Title: Negative-mode lipids of human subcutaneous adipose tissue from overweight adults before exercise

Subcutaneous fat was biopsied from overweight adults at rest, before a one-hour bout of moderate endurance exercise at about 65% of maximal oxygen uptake. Lipids were extracted and profiled by reversed-phase liquid chromatography–mass spectrometry in negative ion mode. This mode favours free fatty acids and acidic or ethanolamine-containing phospholipids, while the storage triglycerides that make up most of adipose tissue ionize poorly.

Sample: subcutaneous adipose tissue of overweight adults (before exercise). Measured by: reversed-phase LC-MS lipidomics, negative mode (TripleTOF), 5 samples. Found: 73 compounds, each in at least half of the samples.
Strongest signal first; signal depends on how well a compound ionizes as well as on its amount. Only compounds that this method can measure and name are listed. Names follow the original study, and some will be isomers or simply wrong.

Rank,Metabolite
1,FA 18:1
2,FA 18:2
3,PE P-38:4
4,PI 38:4
5,PE P-38:5
6,PC 34:2
7,PE P-36:2
8,PE P-34:2
9,Arachidonic acid
10,PE P-36:3
11,PC 36:2
12,PS 36:2
13,FA 24:0
14,PE 36:1
15,FA 22:0
16,FA 20:1
17,PC 36:3
18,PC 36:1
19,PE 36:4
20,PE 34:2
21,PE P-40:4
22,PC 36:4
23,PE P-40:5
24,PE P-38:6
25,PE 36:3
26,PI 38:5
27,PS 38:4
28,PC 32:1
29,PC 32:0
30,PC 38:4
31,PI 36:4
32,FA 20:2
33,FA 22:1
34,PE 38:6
35,PS 34:1
36,FA 24:1
37,PC 38:5
38,PC 32:2
39,PG 36:0
40,PC 34:3
41,PG 36:2
42,PC 36:0
43,PS 34:2
44,PS 40:5
45,PE 36:0
46,PE 34:3
47,PG 36:3
48,PE P-38:1
49,PC 38:6
50,PE 40:7
51,CL 72:8
52,PI 39:4
53,PE P-32:0
54,CL 72:7
55,PI 34:1
56,PC 38:2
57,PG 33:0
58,PC 30:1
59,LPE 18:0
60,PG 38:2
61,CL 78:5
62,FA 24:2
63,PC 35:4
64,PE 40:3
65,PG 38:5
66,PE 32:1
67,PE 35:0
68,FA 22:2
69,PE 35:2
70,PC 40:6
71,CL 78:1
72,PE 32:0
73,PE 33:0

Palmitic (FA 16:0) and stearic (FA 18:0) acids dominate the free fatty acids, far ahead of oleic acid (FA 18:1), although oleate is the main fatty acid stored in human fat. Among phospholipids, plasmalogen ethanolamines such as PE P-38:4 and PE P-38:5 rank high, together with PI 38:4, a species typically carrying arachidonic acid. Cardiolipins, the mitochondrial inner-membrane lipids, appear only at low levels.